## Apical-out suspension versus Matrigel-embedded culture of differentiated human jejunal enteroids (1 to 277 of 2494)

Human jejunal enteroids from adult stem cells were differentiated for six days either embedded in Matrigel or in suspension after polarity reversal, which places the apical brush border on the outer surface. This apical-out configuration resembles the convex villus tip and gives direct access to the absorptive surface for transport studies.

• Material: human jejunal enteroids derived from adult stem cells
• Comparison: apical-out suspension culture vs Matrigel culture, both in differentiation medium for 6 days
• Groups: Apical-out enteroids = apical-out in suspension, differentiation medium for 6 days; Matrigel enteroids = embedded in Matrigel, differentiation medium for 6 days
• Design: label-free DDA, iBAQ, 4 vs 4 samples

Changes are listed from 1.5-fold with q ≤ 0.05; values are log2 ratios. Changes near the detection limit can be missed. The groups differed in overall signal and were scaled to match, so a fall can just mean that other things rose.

Of 6514 proteins compared, 1247 were higher and 1247 lower in “Apical-out enteroids” than in “Matrigel enteroids”.

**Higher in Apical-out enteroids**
ANPEP: +9.5; VNN1: +9.1; CYP3A4: +8.6; FOLH1/FOLH1B: +8.5; SLC5A1: +8.3; SULT2A1: +8.2; AKR1C1: +8.1; MEP1A: +8.0; GSTA1: +7.8; RBFA: +7.7; ADH1C: +7.7; ALPI: +7.5; SMIM24: +7.4; ALDOB: +7.4; SULT1B1: +7.4; HPGD: +7.3; UGT2B17: +7.2; ADGRG7: +7.0; PBLD: +6.8.
MME: +6.8; APOA4: +6.7; HMOX1: +6.7; AKR1B10: +6.6; CCDC120: +6.2; SMPD3: +6.1; AADAC: +6.1; AKR1C2: +6.0; GSDME: +6.0; ADA: +6.0; ABCB1: +5.9; CMPK2: +5.9; CYP27A1: +5.8; CTSS: +5.8; TLR3: +5.8; SPTB: +5.8; CDHR2: +5.7; MTTP: +5.7; CYP1A1: +5.6.
MOGAT2: +5.5; PDZK1/PDZK1P1: +5.5; ABCG2: +5.5; CYP3A5: +5.5; HSD11B2: +5.5; MAOA: +5.4; SLC6A8: +5.4; XPNPEP2: +5.4; TYMP: +5.3; NPNT: +5.3; ALPK1: +5.3; GBA3: +5.2; MEP1B: +5.2; CA1: +5.2; CDHR5: +5.2; GPD1: +5.2; GPAT3: +5.2; ENTPD5: +5.2; FBXO28: +5.1.
HAAO: +5.1; SLC15A1: +5.1; MTMR1: +5.1; HSPB1: +5.0; GBP1: +5.0; MGAM: +5.0; FAM3D: +5.0; GCNT3: +4.9; FABP1: +4.9; HSD17B2: +4.9; SLC3A1: +4.9; SLC11A2: +4.8; FMO5: +4.8; CASP1: +4.8; NAALADL1: +4.8; A1CF: +4.8; GK/GK3: +4.8; SLC4A4: +4.7.

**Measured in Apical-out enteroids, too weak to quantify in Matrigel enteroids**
GLYCTK: 4/4 replicates; ERICH4: 4/4 replicates; ECHDC2: 4/4 replicates; SLC2A5: 4/4 replicates; MDK: 4/4 replicates; CHST5: 4/4 replicates; GSTA2: 4/4 replicates; HLA-DMA: 4/4 replicates; C8G: 4/4 replicates; LRRC19: 4/4 replicates; TMEM236: 4/4 replicates; C11orf52: 4/4 replicates; SLC46A3: 4/4 replicates; TMEM82: 4/4 replicates.
ASAH2: 4/4 replicates; RNF186: 4/4 replicates; METRNL: 4/4 replicates; UGT1A8/UGT1A9: 4/4 replicates; CREB3L3: 4/4 replicates; CYP2D6/CYP2D7: 4/4 replicates; RAB5IF: 4/4 replicates; SLC51A: 4/4 replicates; TM4SF20: 4/4 replicates; IFIT2: 4/4 replicates; PAOX: 4/4 replicates; BST1: 4/4 replicates; SLC13A2: 4/4 replicates; SLC5A9: 4/4 replicates.
IFIT1: 4/4 replicates; SULT1A2: 4/4 replicates; LGALS2: 4/4 replicates; BCO1: 4/4 replicates; UGT1A4: 4/4 replicates; G6PC1: 4/4 replicates; TM6SF2: 4/4 replicates; ITGA4: 4/4 replicates; SERPINF2: 4/4 replicates; KCNJ13: 4/4 replicates; UGT1A5: 4/4 replicates; Sgk3: 4/4 replicates; PSEN2: 4/4 replicates; PLA2G4F: 4/4 replicates.
WSB2: 4/4 replicates; RAB11FIP3: 4/4 replicates; INPP5J: 4/4 replicates; LRRC66: 4/4 replicates; STYK1: 4/4 replicates; CYP2C9: 4/4 replicates; BEND7: 4/4 replicates; BMP1/TLL2: 4/4 replicates; NEDD9: 4/4 replicates; DENND5B: 4/4 replicates.

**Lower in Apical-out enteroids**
PTK7: -6.3; SLC12A2: -6.3; EXOSC4: -5.7; MAD2L1: -5.7; CLDN2: -5.7; UQCRH/UQCRHL: -5.7; RRM1: -5.6; KCTD12: -5.6; MCM4: -5.6; KLK6: -5.5; TOP2A: -5.2; SMC2: -5.1; ECM1: -5.0; MCM3: -4.8; PALD1: -4.6; MDC1: -4.5.
MKI67: -4.5; IGFBP2: -4.4; MCM5: -4.3; SLC7A1: -4.3; LIG1: -4.2; CRTAP: -4.2; MCM7: -4.2; CADM1: -4.2; Med19: -4.2; CDK2: -4.1; THBS2: -4.1; UHRF1: -4.1; MCM2: -4.1; FAR1: -4.0; TRIM29: -4.0; BYSL: -4.0.
NCAPG: -4.0; KPNA2: -4.0; RFC1: -4.0; FADS2: -4.0; GSDMA: -3.9; FTO: -3.9; SCD5: -3.9; TTI1: -3.8; SMC4: -3.8; HAT1: -3.7; TACSTD2: -3.7; TSEN34: -3.7; CAVIN3: -3.7; MCM6: -3.7; GIGYF2: -3.6; NOP14: -3.6.
LMCD1: -3.6; EIF2AK4: -3.6; ADGRE5: -3.5; KNTC1: -3.5; LYZ: -3.5; TASOR: -3.5; TBC1D4: -3.4; DIMT1: -3.4; CD44: -3.4; RIF1: -3.4; SH3BP4: -3.4; ADAM8: -3.4; FDFT1: -3.4; RFC2: -3.3; DUT: -3.3; CCDC124: -3.3.
DHX37: -3.3; ERCC6L: -3.3; RBFOX2/RBFOX1/RBFOX3: -3.2; NOLC1: -3.2; ARL6IP6: -3.2; IMPDH2: -3.2; PCSK9: -3.2; SORT1: -3.2; BCAP29: -3.2; DSG3: -3.2; ATAD2: -3.2.

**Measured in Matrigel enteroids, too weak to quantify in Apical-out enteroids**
ASF1B: 4/4 replicates; AQP1: 4/4 replicates; RNASE1: 4/4 replicates; TNFRSF10B: 4/4 replicates; NECTIN4: 4/4 replicates; CTU1: 4/4 replicates; RPL22L1: 4/4 replicates; SLC1A4: 4/4 replicates; GINS4: 4/4 replicates; NOXO1: 4/4 replicates.
PEG10: 4/4 replicates; TYMS: 4/4 replicates; RTL8C/RTL8A/RTL8B: 4/4 replicates; SPC24: 4/4 replicates; TK1: 4/4 replicates; MRPS18C: 4/4 replicates; POLA2: 4/4 replicates; FPGS: 4/4 replicates; MBD3: 4/4 replicates; RMI2: 4/4 replicates.
NCAPH: 4/4 replicates; UBE2C: 4/4 replicates; MT1X: 4/4 replicates; AIF1L: 4/4 replicates; RSPO1: 4/4 replicates; GEMIN8: 4/4 replicates; Csnk1e: 4/4 replicates; HAUS5: 4/4 replicates; MPHOSPH6: 4/4 replicates; ASCL2: 4/4 replicates.
SPC25: 4/4 replicates; MTHFSD: 4/4 replicates; L1CAM: 4/4 replicates; Phlda1: 4/4 replicates; GINS3: 4/4 replicates; SMTN: 4/4 replicates; IRS1: 4/4 replicates; CDK17: 4/4 replicates; RNASEH2A: 4/4 replicates; UBE2T: 4/4 replicates.
FYN: 4/4 replicates; NUSAP1: 4/4 replicates; UNG: 4/4 replicates; CDC20: 4/4 replicates; SLC38A2: 4/4 replicates; AVEN: 4/4 replicates; SHB: 4/4 replicates; GINS2: 4/4 replicates; MICA: 4/4 replicates; MED31: 4/4 replicates.
AURKB: 4/4 replicates; ORMDL1: 4/4 replicates; POLR3F: 4/4 replicates; KIF11: 4/4 replicates; DERL3: 4/4 replicates; KCNE3: 4/4 replicates; FAR2: 4/4 replicates; KIF22: 4/4 replicates; COLGALT2: 4/4 replicates; KIRREL1: 4/4 replicates.
PRIM2: 4/4 replicates; RNASEH2B: 4/4 replicates; PRIM1: 4/4 replicates; Snupn: 4/4 replicates; ATF2: 4/4 replicates; NME7: 4/4 replicates; DYNC2I2: 4/4 replicates; FOXP4: 4/4 replicates; EPHB3: 4/4 replicates; PCDH7: 4/4 replicates.
VANGL1: 4/4 replicates; HIRIP3: 4/4 replicates; DCBLD2: 4/4 replicates; ECT2: 4/4 replicates; LCK: 4/4 replicates.

Brush-border enzymes (ANPEP, ALPI, MME, MEP1A), the glucose transporter SLC5A1 and drug-metabolising enzymes such as CYP3A4, SULT2A1, UGT2B17 and GSTA1 are higher in apical-out enteroids. Lower levels include DNA replication and cell-cycle proteins (MCM3, MCM4, MCM5, MCM7, TOP2A, MKI67, UHRF1) and the pore-forming claudin CLDN2; the drop in replication and cell-cycle proteins is consistent with loss of proliferating cells.